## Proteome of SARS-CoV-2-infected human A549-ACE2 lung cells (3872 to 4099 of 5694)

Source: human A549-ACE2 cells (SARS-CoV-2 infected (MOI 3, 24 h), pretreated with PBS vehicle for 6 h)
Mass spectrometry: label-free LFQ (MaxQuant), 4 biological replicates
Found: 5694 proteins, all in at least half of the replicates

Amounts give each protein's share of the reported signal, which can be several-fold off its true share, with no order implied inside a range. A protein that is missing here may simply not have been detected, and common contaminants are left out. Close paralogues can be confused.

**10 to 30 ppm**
AAK1 – AP2-associated protein kinase 1
ABCB7 – Iron-sulfur clusters transporter ABCB7, mitochondrial
ACADM – Medium-chain specific acyl-CoA dehydrogenase, mitochondrial
ACSS2 – Acetyl-coenzyme A synthetase, cytoplasmic
ACY1 – Aminoacylase-1
AIDA – Axin interactor, dorsalization-associated protein
AKAP8L – A-kinase anchor protein 8-like
AKAP9 – A-kinase anchor protein 9
ALDH4A1 – Delta-1-pyrroline-5-carboxylate dehydrogenase, mitochondrial
ALG5 – Dolichyl-phosphate beta-glucosyltransferase
AMFR – E3 ubiquitin-protein ligase AMFR
AMIGO2 – Amphoterin-induced protein 2
AMPD2 – AMP deaminase 2
ANLN – Anillin
AP1S1 – AP-1 complex subunit sigma-1A
APIP – Methylthioribulose-1-phosphate dehydratase
APOBEC3C – DNA dC->dU-editing enzyme APOBEC-3C
APOOL – MICOS complex subunit MIC27
ARMC10 – Armadillo repeat-containing protein 10
ASCC2 – Activating signal cointegrator 1 complex subunit 2
ATRX – Transcriptional regulator ATRX
BBC3 – Bcl-2-binding component 3, isoforms 1/2
BCL3 – B-cell lymphoma 3 protein
BCL9L – B-cell CLL/lymphoma 9-like protein
BOD1L1 – Biorientation of chromosomes in cell division protein 1-like 1
BRD3 – Bromodomain-containing protein 3
C1GALT1 – Glycoprotein-N-acetylgalactosamine 3-beta-galactosyltransferase 1
C2orf49 – Ashwin
CACTIN – Splicing factor Cactin
CARD19 – Caspase recruitment domain-containing protein 19
CCDC86 – Coiled-coil domain-containing protein 86
CCDC88A – Girdin
CCZ1/CCZ1B – Vacuolar fusion protein CCZ1 homolog
CDC42EP4 – Cdc42 effector protein 4
CDK5RAP3 – CDK5 regulatory subunit-associated protein 3
CDK9 – Cyclin-dependent kinase 9
CENPB – Major centromere autoantigen B
CFAP36 – Cilia- and flagella-associated protein 36
CHD1 – Chromodomain-helicase-DNA-binding protein 1
CHD1L – Chromodomain-helicase-DNA-binding protein 1-like
CHMP7 – Charged multivesicular body protein 7
CIP2A – Protein CIP2A
CLCN7 – H(+)/Cl(-) exchange transporter 7
CLIP2 – CAP-Gly domain-containing linker protein 2
COG7 – Conserved oligomeric Golgi complex subunit 7
COMMD4 – COMM domain-containing protein 4
COQ5 – 2-methoxy-6-polyprenyl-1,4-benzoquinol methylase, mitochondrial
CPSF4 – Cleavage and polyadenylation specificity factor subunit 4
CRYZL1 – Quinone oxidoreductase-like protein 1
CTU1 – Cytoplasmic tRNA 2-thiolation protein 1
CXADR – Coxsackievirus and adenovirus receptor
DBR1 – Lariat debranching enzyme
DCK – Deoxycytidine kinase
DDX28 – Probable ATP-dependent RNA helicase DDX28
DECR2 – Peroxisomal 2,4-dienoyl-CoA reductase [(3E)-enoyl-CoA-producing]
DIS3L2 – DIS3-like exonuclease 2
DLG5 – Disks large homolog 5
DMTN – Dematin
DUS1L – tRNA-dihydrouridine(16/17) synthase [NAD(P)(+)]-like
DUS2 – tRNA-dihydrouridine(20) synthase [NAD(P)+]-like
DUS3L – tRNA-dihydrouridine(47) synthase [NAD(P)(+)]-like
EDC3 – Enhancer of mRNA-decapping protein 3
EHMT1 – Histone-lysine N-methyltransferase EHMT1
EIF4G3 – Eukaryotic translation initiation factor 4 gamma 3
ELMO2 – Engulfment and cell motility protein 2
ELOVL1 – Very long chain fatty acid elongase 1
ELP2 – Elongator complex protein 2
EMC4 – ER membrane protein complex subunit 4
ERBIN – Erbin
EXOC6B – Exocyst complex component 6B
FAM83G – Protein FAM83G
FAM98C – Protein FAM98C
FASTKD5 – FAST kinase domain-containing protein 5, mitochondrial
FBXO21 – F-box only protein 21
FGD6 – FYVE, RhoGEF and PH domain-containing protein 6
FLVCR1 – Choline/ethanolamine transporter FLVCR1
FN3K – Fructosamine-3-kinase
FNBP4 – Formin-binding protein 4
FOXK2 – Forkhead box protein K2
FTSJ1 – tRNA (cytidine(32)/guanosine(34)-2'-O)-methyltransferase
GATAD2A – Transcriptional repressor p66-alpha
GET4 – Golgi to ER traffic protein 4 homolog
GFPT2 – Glutamine--fructose-6-phosphate aminotransferase [isomerizing] 2
GGA1 – ADP-ribosylation factor-binding protein GGA1
GGA3 – ADP-ribosylation factor-binding protein GGA3
GHITM – Growth hormone-inducible transmembrane protein
GINS1 – DNA replication complex GINS protein PSF1
GOLPH3L – Golgi phosphoprotein 3-like
GPAT3 – Glycerol-3-phosphate acyltransferase 3
GPD1L – Glycerol-3-phosphate dehydrogenase 1-like protein
GPR107 – Protein GPR107
HABP4 – Intracellular hyaluronan-binding protein 4
HAUS2 – HAUS augmin-like complex subunit 2
HAUS7 – HAUS augmin-like complex subunit 7
HDAC6 – Protein deacetylase HDAC6
HEATR5A – HEAT repeat-containing protein 5A
HTRA1 – Serine protease HTRA1
ICMT – Protein-S-isoprenylcysteine O-methyltransferase
INPP5K – Inositol polyphosphate 5-phosphatase K
INTS13 – Integrator complex subunit 13
IQSEC1 – IQ motif and SEC7 domain-containing protein 1
ITCH – E3 ubiquitin-protein ligase Itchy homolog
ITPK1 – Inositol-tetrakisphosphate 1-kinase
JTB – Protein JTB
JUND – Transcription factor JunD
KANK2 – KN motif and ankyrin repeat domain-containing protein 2
KIAA1143 – Uncharacterized protein KIAA1143
L3HYPDH – Trans-3-hydroxy-L-proline dehydratase
LGALS3BP – Galectin-3-binding protein
LLGL2 – LLGL scribble cell polarity complex component 2
LPIN1 – Phosphatidate phosphatase LPIN1
LYN – Tyrosine-protein kinase Lyn
LYPLAL1 – Lysophospholipase-like protein 1
MANBAL – Protein MANBAL
MBD3 – Methyl-CpG-binding domain protein 3
MDP1 – Magnesium-dependent phosphatase 1
MECR – Enoyl-[acyl-carrier-protein] reductase, mitochondrial
MED1 – Mediator of RNA polymerase II transcription subunit 1
MED14 – Mediator of RNA polymerase II transcription subunit 14
MGAT2 – Alpha-1,6-mannosyl-glycoprotein 2-beta-N-acetylglucosaminyltransferase
MMUT – Methylmalonyl-CoA mutase, mitochondrial
MPHOSPH6 – M-phase phosphoprotein 6
MRM3 – rRNA methyltransferase 3, mitochondrial
MSH3 – DNA mismatch repair protein Msh3
MTIF2 – Translation initiation factor IF-2, mitochondrial
MVD – Diphosphomevalonate decarboxylase
NCAPD3 – Condensin-2 complex subunit D3
NCK1 – SH2/SH3 adapter protein NCK1
NECAP2 – Adaptin ear-binding coat-associated protein 2
NFX1 – Transcriptional repressor NF-X1
NMI – N-myc-interactor
NRBF2 – Nuclear receptor-binding factor 2
NSRP1 – Nuclear speckle splicing regulatory protein 1
NUDT15 – Nucleotide triphosphate diphosphatase NUDT15
OTUD4 – OTU domain-containing protein 4
OXSM – 3-oxoacyl-[acyl-carrier-protein] synthase, mitochondrial
PAXX – Protein PAXX
PDCD4 – Programmed cell death protein 4
PDE3A – cGMP-inhibited 3',5'-cyclic phosphodiesterase 3A
PDE8A – High affinity cAMP-specific and IBMX-insensitive 3',5'-cyclic phosphodiesterase 8A
PGM2L1 – Glucose 1,6-bisphosphate synthase
PHACTR4 – Phosphatase and actin regulator 4
PI4KA – Phosphatidylinositol 4-kinase alpha
PKN1 – Serine/threonine-protein kinase N1
PKN2 – Serine/threonine-protein kinase N2
PLAUR – Urokinase plasminogen activator surface receptor
PLCD3 – 1-phosphatidylinositol 4,5-bisphosphate phosphodiesterase delta-3
PLIN2 – Perilipin-2
PNMA2 – Paraneoplastic antigen Ma2
PPM1F – Protein phosphatase 1F
PPP1R11 – E3 ubiquitin-protein ligase PPP1R11
PPP2R5C – Serine/threonine-protein phosphatase 2A 56 kDa regulatory subunit gamma isoform
PPP4R3A – Serine/threonine-protein phosphatase 4 regulatory subunit 3A
PRAF2 – PRA1 family protein 2
PRKD2 – Serine/threonine-protein kinase D2
PRMT7 – Protein arginine N-methyltransferase 7
PTGS2 – Prostaglandin G/H synthase 2
PURB – Transcriptional regulator protein Pur-beta
QSER1 – Glutamine and serine-rich protein 1
RAB5IF – GEL complex subunit OPTI
RB1 – Retinoblastoma-associated protein
RBM4B – RNA-binding protein 4B
RCL1 – RNA 3'-terminal phosphate cyclase-like protein
REPIN1 – DNA-binding protein REPIN1
RNF14 – E3 ubiquitin-protein ligase RNF14
RNF214 – RING finger protein 214
RNF25 – E3 ubiquitin-protein ligase RNF25
RPAIN – RPA-interacting protein
RPP25L – Ribonuclease P protein subunit p25-like protein
RPP40 – Ribonuclease P protein subunit p40
SAMD4B – Protein Smaug homolog 2
SBNO1 – Protein strawberry notch homolog 1
SCAF4 – SR-related and CTD-associated factor 4
SFXN4 – Sideroflexin-4
SLC27A4 – Long-chain fatty acid transport protein 4
SLC30A6 – Zinc transporter 6
SMIM11 – Small integral membrane protein 11
SNX15 – Sorting nexin-15
SNX7 – Sorting nexin-7
SPAST – Spastin
SPATS2 – Spermatogenesis-associated serine-rich protein 2
SPC25 – Kinetochore protein Spc25
SPOUT1 – 28S rRNA (uridine-N(3))-methyltransferase
SPTLC2 – Serine palmitoyltransferase 2
SRCAP – Helicase SRCAP
SREK1 – Splicing regulatory glutamine/lysine-rich protein 1
SRGAP1 – SLIT-ROBO Rho GTPase-activating protein 1
SSH3 – Protein phosphatase Slingshot homolog 3
STAM2 – Signal transducing adapter molecule 2
STK10 – Serine/threonine-protein kinase 10
STK38 – Serine/threonine-protein kinase 38
STK39 – STE20/SPS1-related proline-alanine-rich protein kinase
STXBP3 – Syntaxin-binding protein 3
SURF2 – Surfeit locus protein 2
SUZ12 – Polycomb protein SUZ12
TBC1D13 – TBC1 domain family member 13
TBC1D17 – TBC1 domain family member 17
TBC1D23 – TBC1 domain family member 23
TDP2 – Tyrosyl-DNA phosphodiesterase 2
TEFM – Transcription elongation factor, mitochondrial
TELO2 – Telomere length regulation protein TEL2 homolog
TFE3 – Transcription factor E3
TIMM21 – Mitochondrial import inner membrane translocase subunit Tim21
TLE5 – TLE family member 5
TLK2 – Serine/threonine-protein kinase tousled-like 2
TMA16 – Translation machinery-associated protein 16
TMED8 – Protein TMED8
TMEM192 – Transmembrane protein 192
TMF1 – TATA element modulatory factor
TMUB1 – Transmembrane and ubiquitin-like domain-containing protein 1
TRIOBP – TRIO and F-actin-binding protein
TSC2 – Tuberin
TSR2 – Pre-rRNA-processing protein TSR2 homolog
TTC4 – Tetratricopeptide repeat protein 4
TXNL4A – Thioredoxin-like protein 4A
UBE2J1 – Ubiquitin-conjugating enzyme E2 J1
UBR7 – Putative E3 ubiquitin-protein ligase UBR7
UGT1A6 – UDP-glucuronosyltransferase 1A6
USP19 – Ubiquitin carboxyl-terminal hydrolase 19
VCPIP1 – Deubiquitinating protein VCPIP1
VIPAS39 – Spermatogenesis-defective protein 39 homolog
VKORC1L1 – Vitamin K epoxide reductase complex subunit 1-like protein 1
VRK2 – Serine/threonine-protein kinase VRK2
WDR26 – WD repeat-containing protein 26
WDR3 – WD repeat-containing protein 3
WDR46 – WD repeat-containing protein 46
ZCCHC3 – Zinc finger CCHC domain-containing protein 3
ZNF687 – Zinc finger protein 687